**MRPL37 – Large ribosomal subunit protein mL37 in Bos taurus [A4FUC0]**

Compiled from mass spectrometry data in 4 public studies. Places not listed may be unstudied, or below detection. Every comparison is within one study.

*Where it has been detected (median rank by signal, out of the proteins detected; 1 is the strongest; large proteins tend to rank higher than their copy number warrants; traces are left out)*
granulosa cells	#1100 of 4100 (1 study)
myoblasts	#1500 of 4800 (1 study)
kidney	#1800 of 5200 (1 study)

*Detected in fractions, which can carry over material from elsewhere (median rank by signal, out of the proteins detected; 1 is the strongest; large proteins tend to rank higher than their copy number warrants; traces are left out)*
heart, mitochondria	#820 of 3500 (1 study)